**Homo sapiens NAXE (NAD(P)H-hydrate epimerase) [Q8NCW5] (entries 1 to 244 of 979)**

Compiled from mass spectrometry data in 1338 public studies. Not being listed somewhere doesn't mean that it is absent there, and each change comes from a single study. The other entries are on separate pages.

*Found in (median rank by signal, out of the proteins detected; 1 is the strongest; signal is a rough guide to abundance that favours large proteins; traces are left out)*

- TT cells; no. 240 of 8100 (1 study)
- Panc 10.05 cells; no. 270 of 5500 (1 study)
- prostate tumor orthograft (Homo sapiens with Mus musculus); no. 200 of 3000 (1 study)
- HCC1937 cells; no. 240 of 4100 (1 study)
- OPM-2 cells; no. 340 of 8100 (1 study)
- NCI-H2030 cells; no. 300 of 5600 (2 studies, 210 to 380)
- interventricular septum; no. 320 of 5400 (1 study)
- endometrium; no. 320 of 4000 (1 study)
- LP-1 cells; no. 490 of 8100 (1 study)
- Merkel cell carcinoma xenograft tumor (Homo sapiens with Mus musculus); no. 560 of 11000 (1 study)
- COR-L24 cells; no. 540 of 8500 (1 study)
- SW1990 cells; no. 500 of 7000 (1 study)
- NB1 cells; no. 560 of 8300 (2 studies, 530 to 600)
- AGS cells; no. 460 of 5300 (3 studies, 430 to 500)
- MNT-1 cells; no. 480 of 5800 (2 studies, 380 to 580)
- kidney endothelial cells; no. 590 of 8500 (1 study)
- liver endothelial cells; no. 590 of 8400 (1 study)
- 2-cell embryo; no. 500 of 6100 (1 study)
- germinal vesicle oocytes; no. 500 of 6000 (1 study)
- cardiac endothelial cells; no. 600 of 8400 (1 study)
- QBI-293 cells; no. 560 of 7000 (1 study)
- lung endothelial cells; no. 630 of 8500 (1 study)
- anterior lens capsule; no. 500 of 5500 (1 study)
- brain endothelial cells; no. 640 of 8500 (1 study)
- seminal vesicle; no. 300 of 1800 (1 study)
- pheochromocytoma cells; no. 430 of 3600 (1 study)
- endothelial colony forming cells; no. 650 of 8300 (1 study)
- OV81.2 cells; no. 610 of 7200 (1 study)
- IMR-90 cells; no. 620 of 7500 (1 study)
- 22Rv1 cells; no. 520 of 5100 (9 studies, middle half 270 to 940)
- OVSAHO cells; no. 520 of 5000 (1 study)
- choroid plexus organoids; no. 590 of 6300 (1 study)
- left ventricle; no. 540 of 5000 (5 studies, 430 to 930)
- medulloblastoma tumor; no. 690 of 8300 (1 study)
- lymphoma cell lines; no. 720 of 9100 (1 study)
- stratum corneum; no. 450 of 3500 (1 study)
- stem cell-derived cardiomyocyte aggregates; no. 490 of 4000 (1 study)
- seminal plasma; no. 220 of 780 (1 study)
- metastatic tumor; no. 360 of 2100 (1 study)
- blood outgrowth endothelial cells; no. 720 of 8300 (1 study)
- NCI-H929 cells; no. 730 of 8500 (1 study)
- KCNR cells; no. 740 of 8700 (1 study)
- right ventricle myocardium; no. 410 of 2600 (1 study)
- Mast97 cells; no. 780 of 8700 (1 study)
- blastocyst; no. 640 of 5800 (1 study)
- NCI-H23 cells; no. 620 of 5400 (2 studies, 360 to 880)
- mobilized peripheral blood CD34+ cells; no. 770 of 8300 (1 study)
- SW1463 cells; no. 790 of 8600 (1 study)
- heart left ventricle; no. 470 of 3100 (5 studies, 390 to 1000)
- middle temporal gyrus; no. 490 of 3200 (1 study)
- Huh-7 Lunet cells; no. 450 of 2700 (1 study)
- sweat; no. 260 of 920 (2 studies)
- cultured breast cell line; no. 720 of 6900 (1 study)
- lung adenocarcinoma cells; no. 660 of 5600 (3 studies, 380 to 970)
- sensorimotor cortex; no. 500 of 3200 (1 study)
- SK-MEL-2 cells; no. 710 of 6600 (1 study)
- leukemic stem/progenitor cells; no. 780 of 7800 (1 study)
- LNCaP cells; no. 620 of 5000 (8 studies, middle half 260 to 990)
- OMM2.5 cells; no. 520 of 3400 (1 study)
- HEK293 Flp-In cells; no. 840 of 8400 (1 study)
- Huh1 cells; no. 700 of 5900 (2 studies, 580 to 820)
- medulloblastoma; no. 810 of 7700 (2 studies, 660 to 950)
- T47D cells; no. 610 of 4300 (8 studies, middle half 380 to 900)
- jejunal enteroids; no. 770 of 6700 (1 study)
- HEK293A cells; no. 620 of 4400 (1 study)
- Flp-In 293 cells; no. 830 of 7700 (1 study)
- MDA-MB-415 cells; no. 600 of 4000 (1 study)
- glioma stem cells; no. 800 of 7000 (3 studies, 540 to 1400)
- A375R cells; no. 720 of 5600 (1 study)
- retinal pigment epithelium; no. 810 of 7100 (1 study)
- colon cancer cells; no. 750 of 6100 (1 study)
- mammary xenograft tumor (Homo sapiens with Mus musculus); no. 870 of 8100 (1 study)
- occipital cortex; no. 600 of 3800 (1 study)
- iPSC-derived midbrain dopaminergic neurons; no. 800 of 6800 (2 studies, 610 to 990)
- THP-1 cells (Homo sapiens with Mycobacterium marinum); no. 540 of 3100 (1 study)
- HGEK-16 gingival keratinocytes (Homo sapiens with Aggregatibacter actinomycetemcomitans); no. 570 of 3300 (1 study)
- HMy2.C1R cells; no. 870 of 7700 (1 study)
- semen; no. 350 of 1300 (2 studies, 320 to 380)
- skin tumor; no. 800 of 6500 (1 study)
- ovarian tumor; no. 850 of 7300 (3 studies, 340 to 1200)
- rectal cancer; no. 630 of 4000 (1 study)
- jejunal enterocytes; no. 800 of 6200 (1 study)
- DU145 cells; no. 810 of 6200 (2 studies, 740 to 890)
- HGEK-16 gingival keratinocytes (Homo sapiens with Aggregatibacter aphrophilus); no. 600 of 3300 (1 study)
- brain organoids (Homo sapiens with Oropouche virus); no. 750 of 5200 (1 study)
- HEK293 cells; no. 770 of 5400 (53 studies, middle half 580 to 1100)
- A549 cells (Homo sapiens with Simian adenovirus Y25 with Severe acute respiratory syndrome coronavirus 2); no. 840 of 6400 (1 study)
- SH-SY5Y cells; no. 890 of 7100 (15 studies, middle half 680 to 1200)
- Calu-3 cells (Homo sapiens with Severe acute respiratory syndrome coronavirus 2); no. 910 of 7400 (4 studies, 480 to 1500)
- OV231 cells; no. 900 of 7200 (1 study)
- A549-hACE2 cells; no. 870 of 6700 (1 study)
- HCCLM3 cells; no. 820 of 5800 (1 study)
- A549-hACE2 cells (Homo sapiens with Severe acute respiratory syndrome coronavirus 2); no. 880 of 6700 (1 study)
- AsPC-1 cells; no. 690 of 4000 (3 studies, 310 to 890)
- Caco-2 cells; no. 730 of 4500 (7 studies, 640 to 1600)
- left atrium; no. 800 of 5300 (1 study)
- PSN1 cells; no. 1000 of 8900 (1 study)
- prostate cancer cells; no. 1000 of 8400 (2 studies, 390 to 1700)
- aortic endothelial cells; no. 870 of 6100 (2 studies, 520 to 1200)
- articular chondrocytes; no. 950 of 7200 (1 study)
- PEO1 cells; no. 890 of 6300 (1 study)
- imBMEP-A cells; no. 660 of 3500 (1 study)
- dermal interstitial fluid; no. 400 of 1300 (1 study)
- right atrial appendage; no. 710 of 3900 (1 study)
- MCF10A cells; no. 760 of 4500 (10 studies, middle half 610 to 890)
- right atrium; no. 820 of 5200 (2 studies, 740 to 900)
- H1299 cells; no. 970 of 7300 (3 studies, 220 to 1400)
- teratoma; no. 660 of 3400 (1 study)
- dentate gyrus; no. 800 of 4900 (1 study)
- parietal cortex; no. 700 of 3700 (1 study)
- prostate; no. 580 of 2500 (3 studies, 270 to 850)
- primary hepatocytes; no. 800 of 4900 (3 studies, 780 to 920)
- double-positive cells; no. 880 of 5800 (1 study)
- pancreatic β-like cell spheroids; no. 560 of 2400 (1 study)
- jejunal mucosa; no. 930 of 6400 (1 study)
- EA.hy926 cells; no. 1000 of 7900 (2 studies)
- heart; no. 650 of 3100 (4 studies, 350 to 820)
- T-REx-293 cells; no. 980 of 7100 (2 studies, 850 to 1100)
- frontal cortex; no. 690 of 3500 (6 studies, 500 to 1200)
- low-grade serous ovarian carcinoma cell lines; no. 860 of 5500 (1 study)
- pancreatic ductal adenocarcinoma xenograft (Homo sapiens with Mus musculus); no. 620 of 2800 (1 study)
- dermal microvascular endothelial cells; no. 970 of 6700 (2 studies, 870 to 1100)
- MIA PaCa-2 cells; no. 850 of 5200 (12 studies, middle half 610 to 1300)
- HUVEC; no. 960 of 6500 (5 studies, 410 to 1700)
- SK-BR-3 cells; no. 890 of 5600 (3 studies, 360 to 2000)
- Ewing sarcoma xenograft tumors (Homo sapiens with Mus musculus); no. 890 of 5600 (1 study)
- HGEK-16 gingival keratinocytes (Homo sapiens with Aggregatibacter aphrophilus with Aggregatibacter actinomycetemcomitans); no. 690 of 3300 (1 study)
- MM.1S cells; no. 900 of 5600 (8 studies, middle half 700 to 1200)
- iPSC-derived dopaminergic neurons; no. 1100 of 8800 (1 study)
- stem cell-derived islets; no. 820 of 4700 (1 study)
- LS180 cells; no. 1300 of 11000 (1 study)
- MAST109 cells; no. 1100 of 8700 (1 study)
- Caco-2 cells (Homo sapiens with Severe acute respiratory syndrome coronavirus 2); no. 870 of 5100 (4 studies, 820 to 1600)
- A549 cells (Homo sapiens with Influenza A virus); no. 1000 of 7100 (4 studies, 800 to 1600)
- BT-474 cells; no. 940 of 5800 (4 studies, 720 to 1000)
- pancreatic duct-like organoids; no. 810 of 4200 (1 study)
- dorsolateral prefrontal cortex; no. 660 of 2800 (1 study)
- A2780 cells; no. 970 of 6100 (4 studies, 520 to 1500)
- SKOV3-IP1 cells; no. 990 of 6300 (1 study)
- AML cells; no. 970 of 6000 (3 studies, 400 to 1500)
- 1321N1 cells; no. 1300 of 11000 (1 study)
- THP-1 macrophages; no. 870 of 4800 (9 studies, middle half 700 to 940)
- LM3 cells; no. 910 of 5300 (1 study)
- substantia nigra; no. 880 of 4800 (3 studies, 590 to 1200)
- left atrial appendage; no. 590 of 2200 (1 study)
- synovial fibroblasts; no. 980 of 6000 (1 study)
- A375 cells; no. 950 of 5600 (14 studies, middle half 760 to 1300)
- A549 cells (Homo sapiens with Influenza B virus); no. 930 of 5300 (1 study)
- VL-17A cells; no. 1000 of 6100 (1 study)
- microglia; no. 1100 of 7200 (1 study)
- VCaP cells; no. 1000 of 6300 (2 studies, 860 to 1200)
- THP-1 macrophages (Homo sapiens with Vaccinia virus); no. 1100 of 7200 (1 study)
- occipital artery; no. 840 of 4200 (1 study)
- cerebellum; no. 800 of 3700 (5 studies, 470 to 1400)
- meningioma; no. 600 of 2100 (1 study)
- A431 cells; no. 1000 of 6200 (4 studies, 540 to 2300)
- A549 cells; no. 1000 of 6200 (30 studies, middle half 810 to 1500)
- Panc-1 cells; no. 980 of 5600 (8 studies, middle half 910 to 1200)
- BEAS-2B cells; no. 950 of 5100 (2 studies, 620 to 1300)
- HGEK-16 gingival keratinocytes; no. 740 of 3100 (1 study)
- amygdala; no. 550 of 1700 (1 study)
- MDA-MB-468 cells; no. 990 of 5600 (5 studies, 770 to 1400)
- mammary epithelial and breast cancer cell lines; no. 870 of 4300 (1 study)
- peripheral blood leukocytes; no. 850 of 4100 (1 study)
- MM6 cells; no. 1000 of 5900 (1 study)
- BeWo b30 cells; no. 850 of 4000 (1 study)
- THP-1 cells (Homo sapiens with Semliki Forest virus); no. 940 of 4900 (1 study)
- Expi293F cells; no. 780 of 3400 (1 study)
- HEL cells; no. 1000 of 5500 (1 study)
- THP-1 cells; no. 900 of 4400 (17 studies, middle half 720 to 1000)
- colon goblet cells; no. 1100 of 6800 (1 study)
- neurons; no. 1000 of 5800 (1 study)
- LNCaP-abl cells; no. 580 of 1900 (1 study)
- HEK293T cells; no. 980 of 5300 (45 studies, middle half 660 to 1200)
- Calu-3 cells; no. 1200 of 7400 (2 studies, 560 to 1800)
- HaCaT cells (Homo sapiens with Human alphaherpesvirus 1); no. 1100 of 6600 (1 study)
- KURAMOCHI cells; no. 970 of 5100 (1 study)
- H4 neuroglioma cells; no. 800 of 3500 (1 study)
- SK-N-BE(2)-C cells; no. 940 of 4700 (1 study)
- ovary; no. 820 of 3600 (2 studies, 700 to 940)
- RPMI-8226 cells; no. 960 of 4900 (3 studies, 670 to 1200)
- liver metastasis; no. 1200 of 7000 (1 study)
- pancreatic neuroendocrine neoplasm; no. 1200 of 7000 (1 study)
- gastric cancer cell lines; no. 1200 of 7500 (1 study)
- naive T cells; no. 1000 of 5400 (1 study)
- CD34+ hematopoietic stem/progenitor cells; no. 1200 of 7000 (1 study)
- NT2 cells; no. 1100 of 6100 (2 studies, 800 to 1400)
- kidney tubulointerstitium; no. 1100 of 6800 (1 study)
- cerebellar cortex; no. 540 of 1500 (1 study)
- premotor cortex; no. 850 of 3700 (1 study)
- stem cell-derived cerebral organoids; no. 1000 of 5600 (1 study)
- brain; no. 940 of 4500 (4 studies, 670 to 980)
- D283 Med cells; no. 1400 of 9600 (1 study)
- intestinal organoid monolayers (Homo sapiens with microbial community); no. 1100 of 6300 (1 study)
- MEL202 R625G-DEG cells; no. 1300 of 7900 (1 study)
- thyroid; no. 640 of 2000 (2 studies, 600 to 680)
- glioblastoma tumor; no. 790 of 3100 (1 study)
- PC-3 cells; no. 1100 of 5800 (10 studies, middle half 580 to 1400)
- SNU-C5 cells (Homo sapiens with Escherichia coli); no. 1400 of 9100 (1 study)
- BLM cells; no. 1300 of 7700 (1 study)
- A549 cells (Homo sapiens with Severe acute respiratory syndrome coronavirus 2); no. 910 of 4100 (4 studies, 780 to 980)
- cholangiocytes; no. 1200 of 7500 (1 study)
- olfactory bulb; no. 790 of 3000 (2 studies, 600 to 990)
- adrenal gland; no. 1100 of 6300 (3 studies, 670 to 1700)
- bone marrow plasma cells; no. 1000 of 4900 (2 studies, 480 to 1600)
- Huh7 cells; no. 1200 of 7000 (12 studies, middle half 950 to 1800)
- 92-1 cells; no. 790 of 2900 (1 study)
- HT-29 cells; no. 1300 of 7500 (5 studies, 950 to 2800)
- SK-MEL-28 cells; no. 1200 of 7000 (2 studies, 980 to 1400)
- LNCaP AI cells; no. 1200 of 6700 (1 study)
- H441 cells; no. 1300 of 7600 (3 studies, 980 to 1500)
- melanoma; no. 1300 of 7300 (3 studies, 430 to 1600)
- Ewing sarcoma cells; no. 1300 of 7300 (1 study)
- MEG-01 cells; no. 1300 of 7300 (2 studies, 1200 to 1300)
- EGI-1 cells; no. 1100 of 5800 (1 study)
- OVCAR-3 cells; no. 1300 of 7300 (3 studies, 970 to 1500)
- JeKo-1 cells; no. 1100 of 5500 (1 study)
- blood; no. 860 of 3400 (1 study)
- exocrine pancreas; no. 1100 of 5800 (2 studies, 790 to 1500)
- EBC-1 cells; no. 1000 of 5000 (2 studies, 970 to 1100)
- SNU-C5 cells; no. 1300 of 8000 (1 study)
- femoral artery; no. 900 of 3600 (1 study)
- MelJuSo cells; no. 1100 of 5000 (2 studies, 900 to 1200)
- Mono-Mac-6 cells; no. 1200 of 6000 (1 study)
- retina; no. 960 of 4100 (2 studies, 890 to 1000)
- temporal lobe; no. 920 of 3800 (1 study)
- memory T cells; no. 1100 of 5500 (1 study)
- kidney cortex; no. 1000 of 4600 (2 studies, 700 to 1400)
- HepaRG cells; no. 720 of 2200 (3 studies, 620 to 840)
- urinary bladder; no. 1000 of 4600 (1 study)
- LS174T cells; no. 1100 of 4700 (2 studies, 960 to 1200)
- iPSC-derived astrocytes; no. 1300 of 6800 (4 studies, 650 to 2000)
- UPMM2 cells; no. 840 of 3000 (1 study)
- naive B cells; no. 660 of 1800 (1 study)
- hippocampal graft (Homo sapiens with Mus musculus); no. 1300 of 7600 (1 study)
- podocytes; no. 760 of 2400 (1 study)
- umbilical vein endothelial cells; no. 1100 of 5400 (5 studies, 1000 to 1500)
- ocular surface; no. 620 of 1600 (1 study)
- MCF7 and T47D cells; no. 1300 of 7400 (1 study)
- WM239A cells; no. 1300 of 7200 (1 study)
- LS1034 cells; no. 1400 of 7900 (1 study)
- synovial membrane; no. 1300 of 7000 (1 study)
- left ventricle myocardium; no. 820 of 2700 (2 studies, 540 to 1100)
- K562 cells; no. 1200 of 6000 (22 studies, middle half 960 to 2300)